# Proteome of Rax-mCherry-positive retinal progenitor cells sorted from day 4 mouse retinal organoids (1 to 338 of 4742)

Mouse embryonic stem cells carrying an mCherry reporter inserted after the Rax gene, which is a transcription factor that specifies the eye field and maintains retinal progenitors, were aggregated to form retinal organoids. On day 4 after aggregation, the organoids were dissociated, and cells expressing mCherry were isolated by fluorescence-activated cell sorting. These early cells lie between neuroectodermal eye-field cells and committed retinal progenitors, and their whole-cell proteins were measured by label-free mass spectrometry.

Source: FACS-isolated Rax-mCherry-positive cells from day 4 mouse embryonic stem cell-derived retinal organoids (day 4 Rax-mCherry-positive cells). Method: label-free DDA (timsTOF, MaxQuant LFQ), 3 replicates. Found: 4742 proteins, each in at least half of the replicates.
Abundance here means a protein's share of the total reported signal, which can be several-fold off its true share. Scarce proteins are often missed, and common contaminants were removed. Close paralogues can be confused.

Rank,Gene,Accession,Protein,Amount (ppm)
1,Gapdh,P16858,Glyceraldehyde-3-phosphate dehydrogenase,16000
2,Actg1,P63260,"Actin, cytoplasmic 2",15000
3,Pkm,P52480,Pyruvate kinase PKM,14000
4,Eef1a1,P10126,Elongation factor 1-alpha 1,14000
5,Tubb4b,P68372,Tubulin beta-4B chain,13000
6,H4c1,P62806,Histone H4,13000
7,Eno1,P17182,Alpha-enolase,13000
8,Tuba1b,P05213,Tubulin alpha-1B chain,13000
9,Hspa8,P63017,Heat shock cognate 71 kDa protein,12000
10,Hsp90ab1,P11499,Heat shock protein HSP 90-beta,8700
11,H3c2,P84228,Histone H3.2,8000
12,Eef2,P58252,Elongation factor 2,8000
13,Hist1h2ap/Hist1h2ao/Hist1h2an/…,C0HKE9,Histone H2A type 1-P,7400
14,Ppia,P17742,Peptidyl-prolyl cis-trans isomerase A,6600
15,Hnrnpa1,P49312,Heterogeneous nuclear ribonucleoprotein A1,6400
16,Ldha,P06151,L-lactate dehydrogenase A chain,6100
17,Hspd1,P63038,"60 kDa heat shock protein, mitochondrial",6000
18,Aldoa,P05064,Fructose-bisphosphate aldolase A,5600
19,Tkt,P40142,Transketolase,5600
20,Hnrnpu,Q8VEK3,Heterogeneous nuclear ribonucleoprotein U,5500
21,Npm1,Q61937,Nucleophosmin,5300
22,Pgk1,P09411,Phosphoglycerate kinase 1,5200
23,H2bc4/H2bc18/H2bc9/…,Q6ZWY9,Histone H2B type 1-C/E/G,5200
24,Tubb5,P99024,Tubulin beta-5 chain,4600
25,Vcp,Q01853,Transitional endoplasmic reticulum ATPase,4600
26,Fasn,P19096,Fatty acid synthase,4500
27,Hnrnpl,Q8R081,Heterogeneous nuclear ribonucleoprotein L,4200
28,Atp5f1b,P56480,"ATP synthase F(1) complex catalytic subunit beta, mitochondrial",4100
29,Hnrnpa3,Q8BG05,Heterogeneous nuclear ribonucleoprotein A3,4000
30,Hnrnpk,P61979,Heterogeneous nuclear ribonucleoprotein K,3900
31,Pgam1,Q9DBJ1,Phosphoglycerate mutase 1,3900
32,Hnrnpa2b1,O88569,Heterogeneous nuclear ribonucleoproteins A2/B1,3700
33,Rack1,P68040,Small ribosomal subunit protein RACK1,3700
34,Ddx5,Q61656,Probable ATP-dependent RNA helicase DDX5,3500
35,Trim28,Q62318,Transcription intermediary factor 1-beta,3500
36,Hspa5,P20029,Endoplasmic reticulum chaperone BiP,3400
37,Flna,Q8BTM8,Filamin-A,3300
38,Rpsa,P14206,Small ribosomal subunit protein uS2,3000
39,Rps3a,P97351,Small ribosomal subunit protein eS1,2900
40,Eif4a1,P60843,Eukaryotic initiation factor 4A-I,2900
41,Hnrnph1,O35737,Heterogeneous nuclear ribonucleoprotein H,2900
42,Hspa4,Q61316,Heat shock 70 kDa protein 4,2800
43,Rps3,P62908,Small ribosomal subunit protein uS3,2700
44,Lmnb1,P14733,Lamin-B1,2700
45,Prdx1,P35700,Peroxiredoxin-1,2700
46,Pdia3,P27773,Protein disulfide-isomerase A3,2600
47,Rpl4,Q9D8E6,Large ribosomal subunit protein uL4,2600
48,Ipo5,Q8BKC5,Importin-5,2600
49,Eef1g,Q9D8N0,Elongation factor 1-gamma,2600
50,Ywhae,P62259,14-3-3 protein epsilon,2500
51,Tpi1,P17751,Triosephosphate isomerase,2500
52,Atp5f1a,Q03265,"ATP synthase F(1) complex subunit alpha, mitochondrial",2500
53,Nap1l1,P28656,Nucleosome assembly protein 1-like 1,2500
54,Cfl1,P18760,Cofilin-1,2500
55,Cct5,P80316,T-complex protein 1 subunit epsilon,2500
56,Tcp1,P11983,T-complex protein 1 subunit alpha,2400
57,Dhx9,E9QNN1,ATP-dependent RNA helicase A,2400
58,Cdk1,P11440,Cyclin-dependent kinase 1,2400
59,Cct2,P80314,T-complex protein 1 subunit beta,2300
60,Rps8,P62242,Small ribosomal subunit protein eS8,2300
61,Cct3,P80318,T-complex protein 1 subunit gamma,2300
62,Rpl7,P14148,Large ribosomal subunit protein uL30,2200
63,Rpl3,P27659,Large ribosomal subunit protein uL3,2200
64,Rps4x,P62702,Small ribosomal subunit protein eS4,2200
65,Rpl12,P35979,Large ribosomal subunit protein uL11,2200
66,Rps27a/Uba52/Ubb/…,P62983,Ubiquitin-ribosomal protein eS31 fusion protein,2200
67,P4hb,P09103,Protein disulfide-isomerase,2100
68,Fkbp4,P30416,Peptidyl-prolyl cis-trans isomerase FKBP4,2100
69,Pcna,P17918,Proliferating cell nuclear antigen,2100
70,Ran,P62827,GTP-binding nuclear protein Ran,2100
71,Ywhaz,P63101,14-3-3 protein zeta/delta,2100
72,Rpl5,P47962,Large ribosomal subunit protein uL18,2100
73,Hnrnpd,Q60668,Heterogeneous nuclear ribonucleoprotein D0,2100
74,Pcbp1,P60335,Poly(rC)-binding protein 1,2100
75,Dync1h1,Q9JHU4,Cytoplasmic dynein 1 heavy chain 1,2000
76,Hsp90b1,P08113,Endoplasmin,2000
77,Uba1,Q02053,Ubiquitin-like modifier-activating enzyme 1,2000
78,Rps2,P25444,Small ribosomal subunit protein uS5,2000
79,Ptbp1,P17225,Polypyrimidine tract-binding protein 1,2000
80,Cct8,P42932,T-complex protein 1 subunit theta,2000
81,Hnrnpm,Q9D0E1,Heterogeneous nuclear ribonucleoprotein M,2000
82,Hnrnpa0,Q9CX86,Heterogeneous nuclear ribonucleoprotein A0,1900
83,Sfpq,Q8VIJ6,"Splicing factor, proline- and glutamine-rich",1900
84,Cad,B2RQC6,Multifunctional protein CAD,1900
85,Cct6a,P80317,T-complex protein 1 subunit zeta,1900
86,Hnrnpf,Q9Z2X1,Heterogeneous nuclear ribonucleoprotein F,1900
87,Hspa9,P38647,"Stress-70 protein, mitochondrial",1900
88,Stip1,Q60864,Stress-induced-phosphoprotein 1,1900
89,Prdx2,Q61171,Peroxiredoxin-2,1800
90,Actc1/Acta1/Actg2/…,P68033,"Actin, alpha cardiac muscle 1",1800
91,Prpf8,Q99PV0,Pre-mRNA-processing-splicing factor 8,1800
92,Nme2,Q01768,Nucleoside diphosphate kinase B,1800
93,Cltc,Q68FD5,Clathrin heavy chain 1,1800
94,Rcc2,Q8BK67,Protein RCC2,1800
95,Dpysl2,O08553,Dihydropyrimidinase-related protein 2,1800
96,Pfn1,P62962,Profilin-1,1800
97,Rpl17,Q9CPR4,Large ribosomal subunit protein uL22,1800
98,Pabpc1,P29341,Polyadenylate-binding protein 1,1800
99,Gdi2,Q61598,Rab GDP dissociation inhibitor beta,1800
100,Parp1,Q921K2,Poly [ADP-ribose] polymerase,1800
101,Rps12,P63323,Small ribosomal subunit protein eS12,1700
102,Igf2bp1,O88477,Insulin-like growth factor 2 mRNA-binding protein 1,1700
103,Eif5a,P63242,Eukaryotic translation initiation factor 5A-1,1700
104,Fscn1,Q61553,Fascin,1700
105,Snrnp200,Q6P4T2,U5 small nuclear ribonucleoprotein 200 kDa helicase,1700
106,Rbbp4,Q60972,Histone-binding protein RBBP4,1700
107,Rpl7a,P12970,Large ribosomal subunit protein eL8,1700
108,Ppp2r5a,Q6PD03,Serine/threonine-protein phosphatase 2A 56 kDa regulatory subunit alpha isoform,1700
109,Calm3/Calm2/Calm1,P0DP28,Calmodulin-3,1700
110,Mcm3,P25206,DNA replication licensing factor MCM3,1600
111,Hsp90aa1,P07901,Heat shock protein HSP 90-alpha,1600
112,Mcm7,Q61881,DNA replication licensing factor MCM7,1600
113,Nasp,Q99MD9,Nuclear autoantigenic sperm protein,1600
114,Rpl6,P47911,Large ribosomal subunit protein eL6,1600
115,Mcm6,P97311,DNA replication licensing factor MCM6,1600
116,Cct4,P80315,T-complex protein 1 subunit delta,1600
117,H3c1,P68433,Histone H3.1,1600
118,Ahcy,P50247,Adenosylhomocysteinase,1600
119,Acly,Q91V92,ATP-citrate synthase,1600
120,Rps18,P62270,Small ribosomal subunit protein uS13,1600
121,Paics,Q9DCL9,Bifunctional phosphoribosylaminoimidazole carboxylase/phosphoribosylaminoimidazole succinocarboxamide synthetase,1600
122,Rplp0,P14869,Large ribosomal subunit protein uL10,1600
123,Nono,Q99K48,Non-POU domain-containing octamer-binding protein,1500
124,Cct7,P80313,T-complex protein 1 subunit eta,1500
125,Hnrnpab,Q99020,Heterogeneous nuclear ribonucleoprotein A/B,1500
126,Mdh2,P08249,"Malate dehydrogenase, mitochondrial",1500
127,Kpnb1,P70168,Importin subunit beta-1,1500
128,Ddx39b,Q9Z1N5,Spliceosome RNA helicase Ddx39b,1500
129,Gpi,P06745,Glucose-6-phosphate isomerase,1400
130,Fus,P56959,RNA-binding protein FUS,1400
131,Mcm4,P49717,DNA replication licensing factor MCM4,1400
132,Rpl10/Rpl10l,Q6ZWV3,Large ribosomal subunit protein uL16,1400
133,Mcm2,P97310,DNA replication licensing factor MCM2,1400
134,Set,Q9EQU5,Protein SET,1400
135,Rps6,P62754,Small ribosomal subunit protein eS6,1400
136,Pfkl,P12382,"ATP-dependent 6-phosphofructokinase, liver type",1400
137,Mybbp1a,Q7TPV4,Myb-binding protein 1A,1400
138,Rps11,P62281,Small ribosomal subunit protein uS17,1400
139,H2az2/H2az1,Q3THW5,Histone H2A.V,1400
140,Eprs1,Q8CGC7,Bifunctional glutamate/proline--tRNA ligase,1400
141,Prpf19,Q99KP6,Pre-mRNA-processing factor 19,1400
142,Mcm5,P49718,DNA replication licensing factor MCM5,1300
143,Pdia6,Q3TML0,Protein disulfide-isomerase A6,1300
144,Dhx15,O35286,ATP-dependent RNA helicase DHX15,1300
145,Sf3b3,Q921M3,Splicing factor 3B subunit 3,1300
146,Vars1,Q9Z1Q9,Valine--tRNA ligase,1300
147,Ftl1,P29391,Ferritin light chain 1,1300
148,Eef1d,P57776,Elongation factor 1-delta,1300
149,Ddx21,Q9JIK5,Nucleolar RNA helicase 2,1300
150,Hmgcs1,Q8JZK9,"Hydroxymethylglutaryl-CoA synthase, cytoplasmic",1300
151,H1-4,P43274,Histone H1.4,1300
152,Mki67,E9PVX6,Proliferation marker protein Ki-67,1300
153,Hspe1,Q64433,"10 kDa heat shock protein, mitochondrial",1300
154,Got2,P05202,"Aspartate aminotransferase, mitochondrial",1300
155,Aars1,Q8BGQ7,"Alanine--tRNA ligase, cytoplasmic",1300
156,Rpl10a,P53026,Large ribosomal subunit protein uL1,1300
157,Mif,P34884,Macrophage migration inhibitory factor,1300
158,H2ac20/Hist2h2aa1,Q64523,Histone H2A type 2-C,1300
159,Gart,Q64737,Trifunctional purine biosynthetic protein adenosine-3,1300
160,Ddx3x/D1Pas1,Q62167,ATP-dependent RNA helicase DDX3X,1200
161,Vdac1,Q60932,Non-selective voltage-gated ion channel VDAC1,1200
162,Prdx6,O08709,Peroxiredoxin-6,1200
163,Rps15a,P62245,Small ribosomal subunit protein uS8,1200
164,Pebp1,P70296,Phosphatidylethanolamine-binding protein 1,1200
165,Fabp5,Q05816,Fatty acid-binding protein 5,1200
166,Ywhaq,P68254,14-3-3 protein theta,1200
167,Arhgdia,Q99PT1,Rho GDP-dissociation inhibitor 1,1200
168,Slc25a5,P51881,ADP/ATP translocase 2,1200
169,Rps7,P62082,Small ribosomal subunit protein eS7,1200
170,Rpl8,P62918,Large ribosomal subunit protein uL2,1200
171,Hnrnpc,Q9Z204,Heterogeneous nuclear ribonucleoproteins C1/C2,1200
172,Eftud2,O08810,116 kDa U5 small nuclear ribonucleoprotein component,1200
173,Rps9,Q6ZWN5,Small ribosomal subunit protein uS4,1200
174,Iqgap1,Q9JKF1,Ras GTPase-activating-like protein IQGAP1,1200
175,Rpl14,Q9CR57,Large ribosomal subunit protein eL14,1200
176,Ddb1,Q3U1J4,DNA damage-binding protein 1,1200
177,Syncrip,Q7TMK9,Heterogeneous nuclear ribonucleoprotein Q,1100
178,Nedd4,P46935,E3 ubiquitin-protein ligase NEDD4,1100
179,Kars1,Q99MN1,Lysine--tRNA ligase,1100
180,Khsrp,Q3U0V1,Far upstream element-binding protein 2,1100
181,Actn4,P57780,Alpha-actinin-4,1100
182,Dnmt1,P13864,DNA (cytosine-5)-methyltransferase 1,1100
183,Gmps,Q3THK7,GMP synthase [glutamine-hydrolyzing],1100
184,Rrm1,P07742,Ribonucleoside-diphosphate reductase large subunit,1100
185,Eif3b,Q8JZQ9,Eukaryotic translation initiation factor 3 subunit B,1100
186,Rpl9,P51410,Large ribosomal subunit protein uL6,1100
187,Rps17,P63276,Small ribosomal subunit protein eS17,1100
188,Impdh2,P24547,Inosine-5'-monophosphate dehydrogenase 2,1100
189,Prep,Q9QUR6,Prolyl endopeptidase,1100
190,Prmt1,Q9JIF0,Protein arginine N-methyltransferase 1,1100
191,Ssb,P32067,Lupus La protein homolog,1100
192,Fubp1,Q91WJ8,Far upstream element-binding protein 1,1100
193,Pls3,Q99K51,Plastin-3,1100
194,Matr3,Q8K310,Matrin-3,1100
195,Ppa1,Q9D819,Inorganic pyrophosphatase,1100
196,Sf3b1,Q99NB9,Splicing factor 3B subunit 1,1100
197,Ddx17,Q501J6,Probable ATP-dependent RNA helicase DDX17,1100
198,Eef1b,O70251,Elongation factor 1-beta,1100
199,Aco2,Q99KI0,"Aconitate hydratase, mitochondrial",1100
200,Rps14,P62264,Small ribosomal subunit protein uS11,1100
201,Hmgb2,P30681,High mobility group protein B2,1100
202,Smarca5,Q91ZW3,SWI/SNF-related matrix-associated actin-dependent regulator of chromatin subfamily A member 5,1100
203,Ncapd2,Q8K2Z4,Condensin complex subunit 1,1100
204,Elavl1,P70372,ELAV-like protein 1,1000
205,Caprin1,Q60865,Caprin-1,1000
206,Igf2bp3,Q9CPN8,Insulin-like growth factor 2 mRNA-binding protein 3,1000
207,G3bp1,P97855,Ras GTPase-activating protein-binding protein 1,1000
208,Snd1,Q78PY7,Staphylococcal nuclease domain-containing protein 1,1000
209,Pgd,Q9DCD0,"6-phosphogluconate dehydrogenase, decarboxylating",1000
210,Lin28a,Q8K3Y3,Protein lin-28 homolog A,1000
211,Pa2g4,P50580,Proliferation-associated protein 2G4,1000
212,Btf3,Q64152,Transcription factor BTF3,1000
213,Hsph1,Q61699,Heat shock protein 105 kDa,990
214,Ranbp1,P34022,Ran-specific GTPase-activating protein,980
215,Rpl15,Q9CZM2,Large ribosomal subunit protein eL15,980
216,Rpl23a,P62751,Large ribosomal subunit protein uL23,980
217,Cbx3,P23198,Chromobox protein homolog 3,980
218,Rps13,P62301,Small ribosomal subunit protein uS15,970
219,Tpt1,P63028,Translationally-controlled tumor protein,960
220,Lars1,Q8BMJ2,"Leucine--tRNA ligase, cytoplasmic",960
221,Ptbp2,Q91Z31,Polypyrimidine tract-binding protein 2,960
222,Flnb,Q80X90,Filamin-B,950
223,ENSEMBL:ENSBTAP00000018229,ENSEMBL:ENSBTAP00000018229,,940
224,Rps15,P62843,Small ribosomal subunit protein uS19,940
225,Rpl30,P62889,Large ribosomal subunit protein eL30,930
226,Mthfd1,Q922D8,"C-1-tetrahydrofolate synthase, cytoplasmic",920
227,Rplp1,P47955,Large ribosomal subunit protein P1,920
228,Lrp2,A2ARV4,Low-density lipoprotein receptor-related protein 2,920
229,H3-5/H3-3a,P02301,Histone H3.3C,920
230,Ppp2cb,P62715,Serine/threonine-protein phosphatase 2A catalytic subunit beta isoform,920
231,Ddx1,Q91VR5,ATP-dependent RNA helicase DDX1,920
232,Pfas,Q5SUR0,Phosphoribosylformylglycinamidine synthase,920
233,Rpl13,P47963,Large ribosomal subunit protein eL13,910
234,Dnaja1,P63037,DnaJ homolog subfamily A member 1,900
235,Psmd2,Q8VDM4,26S proteasome non-ATPase regulatory subunit 2,890
236,Dut,Q9CQ43,Deoxyuridine 5'-triphosphate nucleotidohydrolase,890
237,Serpinh1,P19324,Serpin H1,890
238,Cbx5,Q61686,Chromobox protein homolog 5,880
239,Eif3d,O70194,Eukaryotic translation initiation factor 3 subunit D,880
240,Rpl23,P62830,Large ribosomal subunit protein uL14,870
241,Sod1,P08228,Superoxide dismutase [Cu-Zn],870
242,Cse1l,Q9ERK4,Exportin-2,860
243,Kpna2,P52293,Importin subunit alpha-1,860
244,Tardbp,Q921F2,TAR DNA-binding protein 43,860
245,Rpl11,Q9CXW4,Large ribosomal subunit protein uL5,860
246,Rps20,P60867,Small ribosomal subunit protein uS10,850
247,Fbl,P35550,rRNA 2'-O-methyltransferase fibrillarin,840
248,Ilf3,Q9Z1X4,Interleukin enhancer-binding factor 3,840
249,Ppp2r1a,Q76MZ3,Serine/threonine-protein phosphatase 2A 65 kDa regulatory subunit A alpha isoform,830
250,Rpl27,P61358,Large ribosomal subunit protein eL27,810
251,Ywhag,P61982,14-3-3 protein gamma,810
252,Idh1,O88844,Isocitrate dehydrogenase [NADP] cytoplasmic,810
253,Alyref,O08583,THO complex subunit 4,810
254,Gars1,Q9CZD3,Glycine--tRNA ligase,800
255,Zwilch,Q8R060,Protein zwilch homolog,800
256,Txnrd1,Q9JMH6,"Thioredoxin reductase 1, cytoplasmic",800
257,Psmc3,O88685,26S proteasome regulatory subunit 6A,800
258,Naca,Q60817,Nascent polypeptide-associated complex subunit alpha,800
259,Rpl18,P35980,Large ribosomal subunit protein eL18,800
260,Rps19,Q9CZX8,Small ribosomal subunit protein eS19,790
261,Macroh2a1,Q9QZQ8,Core histone macro-H2A.1,790
262,Uhrf1,Q8VDF2,E3 ubiquitin-protein ligase UHRF1,790
263,Gtf2i,Q9ESZ8,General transcription factor II-I,780
264,Rpl18a,P62717,Large ribosomal subunit protein eL20,780
265,Ruvbl1,P60122,RuvB-like 1,780
266,Nutf2,P61971,Nuclear transport factor 2,780
267,Ppid,Q9CR16,Peptidyl-prolyl cis-trans isomerase D,780
268,Rpl19,P84099,Large ribosomal subunit protein eL19,770
269,Rpl27a,P14115,Large ribosomal subunit protein uL15,770
270,Rps16,P14131,Small ribosomal subunit protein uS9,760
271,Hyou1,Q9JKR6,Hypoxia up-regulated protein 1,760
272,Upf1,Q9EPU0,Regulator of nonsense transcripts 1,760
273,Rpl24,Q8BP67,Large ribosomal subunit protein eL24,760
274,Mdh1,P14152,"Malate dehydrogenase, cytoplasmic",760
275,Tmpo,Q61033,"Lamina-associated polypeptide 2, isoforms alpha/zeta",750
276,Serbp1,Q9CY58,SERPINE1 mRNA-binding protein 1,750
277,Rps24,P62849,Small ribosomal subunit protein eS24,750
278,Sae1,Q9R1T2,SUMO-activating enzyme subunit 1,750
279,Ganab,Q8BHN3,Neutral alpha-glucosidase AB,750
280,Psma7,Q9Z2U0,Proteasome subunit alpha type-7,740
281,Rbbp7,Q60973,Histone-binding protein RBBP7,740
282,Ranbp2,Q9ERU9,E3 SUMO-protein ligase RanBP2,730
283,Eif3l,Q8QZY1,Eukaryotic translation initiation factor 3 subunit L,730
284,Ptges3,Q9R0Q7,Prostaglandin E synthase 3,730
285,C1qbp,O35658,"Complement component 1 Q subcomponent-binding protein, mitochondrial",720
286,Abce1,P61222,ATP-binding cassette sub-family E member 1,720
287,Msh2,P43247,DNA mismatch repair protein Msh2,720
288,Rsl1d1,Q8BVY0,Ribosomal L1 domain-containing protein 1,720
289,Nsun2,Q1HFZ0,RNA cytosine C(5)-methyltransferase NSUN2,720
290,Myl6,Q60605,Myosin light polypeptide 6,720
291,Pdia4,P08003,Protein disulfide-isomerase A4,720
292,Cat,P24270,Catalase,710
293,Rpl21,O09167,Large ribosomal subunit protein eL21,710
294,Lrpprc,Q6PB66,"Leucine-rich PPR motif-containing protein, mitochondrial",710
295,Gnb1,P62874,Guanine nucleotide-binding protein G(I)/G(S)/G(T) subunit beta-1,700
296,Xpo1,Q6P5F9,Exportin-1,700
297,Ncl,P09405,Nucleolin,700
298,Fkbp3,Q62446,Peptidyl-prolyl cis-trans isomerase FKBP3,700
299,Sf3a3,Q9D554,Splicing factor 3A subunit 3,700
300,Uba2,Q9Z1F9,SUMO-activating enzyme subunit 2,690
301,Ruvbl2,Q9WTM5,RuvB-like 2,690
302,Apex1,P28352,DNA repair nuclease/redox regulator APEX1,690
303,Psmd1,Q3TXS7,26S proteasome non-ATPase regulatory subunit 1,690
304,Eif3i,Q9QZD9,Eukaryotic translation initiation factor 3 subunit I,680
305,Snrpd3,P62320,Small nuclear ribonucleoprotein Sm D3,680
306,Eif4a3,Q91VC3,Eukaryotic initiation factor 4A-III,680
307,Lig1,Q3U4X8,DNA ligase,680
308,Fdps,Q920E5,Farnesyl pyrophosphate synthase,680
309,Rtcb,Q99LF4,RNA-splicing ligase RtcB homolog,680
310,Tubb2b,Q9CWF2,Tubulin beta-2B chain,680
311,Rcc1,Q8VE37,Regulator of chromosome condensation,670
312,Rpl31,P62900,Large ribosomal subunit protein eL31,670
313,Phb1,P67778,Prohibitin 1,670
314,Dpp3,Q99KK7,Dipeptidyl peptidase 3,660
315,Sars1,P26638,"Serine--tRNA ligase, cytoplasmic",660
316,Prdx4,O08807,Peroxiredoxin-4,660
317,Rpn1,Q91YQ5,Dolichyl-diphosphooligosaccharide--protein glycosyltransferase subunit 1,650
318,Puf60,Q3UEB3,Poly(U)-binding-splicing factor PUF60,650
319,Psat1,Q99K85,Phosphoserine aminotransferase,640
320,Osbpl8,B9EJ86,Oxysterol-binding protein-related protein 8,640
321,Adh5,P28474,Alcohol dehydrogenase class-3,640
322,Ybx1,P62960,Y-box-binding protein 1,640
323,Rps27,Q6ZWU9,Small ribosomal subunit protein eS27,640
324,Cand1,Q6ZQ38,Cullin-associated NEDD8-dissociated protein 1,640
325,Akr1b1,P45376,Aldo-keto reductase family 1 member B1,640
326,H1-1,P43275,Histone H1.1,630
327,Cbx1,P83917,Chromobox protein homolog 1,630
328,Phb2,O35129,Prohibitin-2,630
329,Sdha,Q8K2B3,"Succinate dehydrogenase [ubiquinone] flavoprotein subunit, mitochondrial",630
330,Ywhah,P68510,14-3-3 protein eta,630
331,Rps10,P63325,Small ribosomal subunit protein eS10,630
332,Cacybp,Q9CXW3,Calcyclin-binding protein,620
333,Snrpd1,P62315,Small nuclear ribonucleoprotein Sm D1,620
334,Iars1,Q8BU30,"Isoleucine--tRNA ligase, cytoplasmic",620
335,Ywhab,Q9CQV8,14-3-3 protein beta/alpha,620
336,Acat2,Q8CAY6,"Acetyl-CoA acetyltransferase, cytosolic",620
337,Vdac3,Q60931,Non-selective voltage-gated ion channel VDAC3,620
338,Strap,Q9Z1Z2,Serine-threonine kinase receptor-associated protein,610

The most abundant proteins are glycolytic enzymes, cytoskeletal actin and tubulins, translation elongation factors, chaperones, histones and hnRNP RNA-binding proteins, as expected for rapidly proliferating early neural progenitors. Fatty acid synthase and the lipogenic enzyme ACAT2 are also well represented, consistent with active membrane synthesis in dividing cells. Values are each protein's share of the total measured intensity, not absolute amounts. The cells come from an in vitro organoid at an early stage, so this proteome reflects an eye-field-like progenitor state and not the developing retina in vivo.